# DG 16:0_18:0

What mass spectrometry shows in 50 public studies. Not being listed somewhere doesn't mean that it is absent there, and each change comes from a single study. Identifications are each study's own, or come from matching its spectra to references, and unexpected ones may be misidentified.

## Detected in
liver (Mus musculus); 5 studies
blood plasma (Homo sapiens); 4 studies
left ventricle (Homo sapiens); 2 studies
MIA PaCa-2 cells (Homo sapiens); 2 studies
brain (Mus musculus); 2 studies
basal ganglia (Mus musculus); 2 studies
cerebellum (Mus musculus); 2 studies
cerebral cortex (Mus musculus); 2 studies
hippocampus (Mus musculus); 2 studies
hypothalamus (Mus musculus); 2 studies
medulla (Mus musculus); 2 studies
midbrain (Mus musculus); 2 studies
olfactory bulb (Mus musculus); 2 studies
pons (Mus musculus); 2 studies
thalamus (Mus musculus); 2 studies
bulb (Allium sativum); 1 study
17CM98 cells (Canis lupus familiaris); 1 study
Abram cells (Canis lupus familiaris); 1 study
Angus cells (Canis lupus familiaris); 1 study
Bliley cells (Canis lupus familiaris); 1 study
C2 cells (Canis lupus familiaris); 1 study
CML10C2 cells (Canis lupus familiaris); 1 study
CML6M cells (Canis lupus familiaris); 1 study
CMT12 cells (Canis lupus familiaris); 1 study
CMT27 cells (Canis lupus familiaris); 1 study
CTAC cells (Canis lupus familiaris); 1 study
Cindy-HSA cells (Canis lupus familiaris); 1 study
D17 cells (Canis lupus familiaris); 1 study
DH82 cells (Canis lupus familiaris); 1 study
Den-HSA cells (Canis lupus familiaris); 1 study
Gracie cells (Canis lupus familiaris); 1 study
HMPOS cells (Canis lupus familiaris); 1 study
Jones cells (Canis lupus familiaris); 1 study
Kinsey cells (Canis lupus familiaris); 1 study
McKinley cells (Canis lupus familiaris); 1 study
Moresco cells (Canis lupus familiaris); 1 study
Nike cells (Canis lupus familiaris); 1 study
OS24 cells (Canis lupus familiaris); 1 study
OSA8 cells (Canis lupus familiaris); 1 study
PARKS cells (Canis lupus familiaris); 1 study
SB cells (Canis lupus familiaris); 1 study
STSA-1 cells (Canis lupus familiaris); 1 study
Tyler1 cells (Canis lupus familiaris); 1 study
Tyler2 cells (Canis lupus familiaris); 1 study
Yamane cells (Canis lupus familiaris); 1 study
head (Drosophila melanogaster); 1 study
fruit (Fragaria x ananassa); 1 study
whole body (Haemonchus contortus); 1 study
HEK293 cells (Homo sapiens); 1 study
dried blood spots (Homo sapiens); 1 study
blood serum (Homo sapiens); 1 study
dedifferentiated liposarcoma cells (Homo sapiens); 1 study
subcutaneous adipose tissue (Homo sapiens); 1 study
visceral adipose tissue (Homo sapiens); 1 study
jejunum lumen (Homo sapiens); 1 study
22Rv1 cells (Homo sapiens); 1 study
adipose stem cells (Homo sapiens); 1 study
intestinal lumen (Homo sapiens); 1 study
stool (Homo sapiens); 1 study
superior frontal grey matter (Homo sapiens); 1 study
superior frontal white matter (Homo sapiens); 1 study
superior parietal grey matter (Homo sapiens); 1 study
superior parietal white matter (Homo sapiens); 1 study
A375 cells (Homo sapiens); 1 study
umbilical cord blood plasma (Homo sapiens); 1 study
aortic valve (Homo sapiens); 1 study
MCF-7 cells (Homo sapiens); 1 study
T-47D cells (Homo sapiens); 1 study
A549 cells (Homo sapiens); 1 study
blood (Homo sapiens); 1 study
feces (Homo sapiens); 1 study
leaf (Lactuca sativa); 1 study
fruit (Malus domestica); 1 study
heart (Mus musculus); 1 study
adrenal gland (Mus musculus); 1 study
brown adipose tissue (Mus musculus); 1 study
ear skin (Mus musculus); 1 study
eye (Mus musculus); 1 study
kidney (Mus musculus); 1 study
skeletal muscle (Mus musculus); 1 study
small intestine (Mus musculus); 1 study
testis (Mus musculus); 1 study
white adipose tissue (Mus musculus); 1 study
bone marrow-derived macrophages (Mus musculus); 1 study
liver tumor (Mus musculus); 1 study
entorhinal cortex (Mus musculus); 1 study
primary visual cortex (Mus musculus); 1 study
blood serum (Mus musculus); 1 study
adipose tissue (Mus musculus); 1 study
inguinal adipose tissue (Mus musculus); 1 study
perigonadal adipose tissue (Mus musculus); 1 study
bone marrow myeloid cells (Mus musculus); 1 study
pancreatic tumor cancer cells (Mus musculus); 1 study
perigonadal white adipose tissue (Mus musculus); 1 study
white adipose tissue (Myotis lucifugus); 1 study
leaf (Ocimum basilicum); 1 study
hippocampus (Rattus norvegicus); 1 study
gastrocnemius muscle (Rattus norvegicus); 1 study
heart (Rattus norvegicus); 1 study
liver (Rattus norvegicus); 1 study
blood plasma (Rattus norvegicus); 1 study
fruit (Solanum lycopersicum); 1 study

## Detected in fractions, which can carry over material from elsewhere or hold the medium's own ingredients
egg, lipid extract (Apis mellifera); 1 study
skeletal muscle, mitochondria (Mus musculus); 1 study

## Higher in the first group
SCD inhibitor CAY10566 vs vehicle, both on low oleic acid diet [blood plasma of B16F10 melanoma-bearing C57BL/6 mice]: 2.2x (n=6)
after meal vs before meal, high-fat diet [blood plasma of rats fed a high-fat diet]: 3.4x (n=10)
high-fat diet vs low-fat control diet, before meal [blood plasma of rats fed a high-fat diet vs blood plasma of rats fed a low-fat control diet]: 2.4x (n=10)
high-fat diet vs low-fat control diet, after meal [blood plasma of rats fed a high-fat diet vs blood plasma of rats fed a low-fat control diet]: 5.7x (n=10)
diabetes vs non-diabetic controls [serum from older men]: 2.8x (n=5)
TLR2 ligand (48 h) vs untreated [bone marrow-derived macrophages from male C57BL/6J mice]: 2.7x (n=4)
TLR3 ligand (48 h) vs untreated [bone marrow-derived macrophages from male C57BL/6J mice]: 3.7x (n=4)
TLR4 ligand (48 h) vs untreated [bone marrow-derived macrophages from male C57BL/6J mice]: 4.2x (n=4)
TLR7 ligand (48 h) vs untreated [bone marrow-derived macrophages from male C57BL/6J mice]: 4.5x (n=4)
TLR9 ligand (48 h) vs untreated [bone marrow-derived macrophages from male C57BL/6J mice]: 4.4x (n=4)
TLR2 ligand (24 h) vs untreated [bone marrow-derived macrophages differentiated in culture from C57BL/6J mice]: 1.6x (n=4)
TLR7 ligand (24 h) vs untreated [bone marrow-derived macrophages differentiated in culture from C57BL/6J mice]: 2.2x (n=4)
TLR9 ligand (24 h) vs untreated [bone marrow-derived macrophages differentiated in culture from C57BL/6J mice]: 2.1x (n=4)
TLR2 ligand (48 h) vs untreated [bone marrow-derived macrophages differentiated in culture from C57BL/6J mice]: 1.9x (n=4); this study has 4 more such comparisons
TLR3 ligand (48 h) vs untreated, wild type [bone marrow-derived macrophages from C57BL/6J mice]: 3.1x (n=3)
TLR4 ligand (48 h) vs untreated, wild type [bone marrow-derived macrophages from C57BL/6J mice]: 3.1x (n=4)
TLR2 ligand (48 h) vs untreated [bone marrow-derived macrophages from C57BL/6J mice]: 2.3x (n=4)
TLR3 ligand (48 h) vs untreated [bone marrow-derived macrophages from C57BL/6J mice]: 2.1x (n=4)
TLR4 ligand (48 h) vs untreated [bone marrow-derived macrophages from C57BL/6J mice]: 3x (n=4)
TLR7 ligand (48 h) vs untreated [bone marrow-derived macrophages from C57BL/6J mice]: 3.8x (n=4); this study has 2 more such comparisons
TLR3 ligand vs untreated [bone marrow-derived macrophages from C57BL/6J mice, wild-type]: 1.9x (n=4)
TLR4 ligand vs untreated [bone marrow-derived macrophages from C57BL/6J mice, wild-type]: 5.5x (n=4)
TLR4 ligand plus interferon-gamma vs untreated [bone marrow-derived macrophages from C57BL/6J mice, wild-type]: 1.5x (n=4)
TLR4 ligand vs untreated, in IFNAR knockout cells [bone marrow-derived macrophages from C57BL/6J mice, IFNAR knockout]: 1.9x (n=4)
diabetes vs non-diabetic controls [dried blood spots from older men]: 1.8x (n=5)
trans-fat diet vs control diet, 8 weeks [liver of male C57BL/6 mice at 8 weeks of diet]: 2.3x (n=6)
trans-fat diet vs control diet, 24 weeks [liver of male C57BL/6 mice at 24 weeks of diet]: 2.3x (n=6)
chronic 10% CCl4 vs olive oil control [liver of adult male mice]: 1.6x (n=6)
adipocyte-specific HSL knockout vs control [perigonadal white adipose tissue of adult mice]: 16x (n=4)

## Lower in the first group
mid-June vs mid-May collection [eggs laid by honey bee queens in field colonies of apiary 2]: 1.9x (n=9)
Fads2 knockout vs wild type [kidney of 8-10 week old male C57BL/6J mice]: 2.1x (n=3)
adipocyte-specific ATGL knockout vs control [perigonadal white adipose tissue of adult mice]: 2x (n=4)
palbociclib (200 nM, 7 days) vs DMSO [human T-47D breast cancer cells]: 1.5x (n=4)
giredestrant plus palbociclib (7 days) vs DMSO [human T-47D breast cancer cells]: 2x (n=4)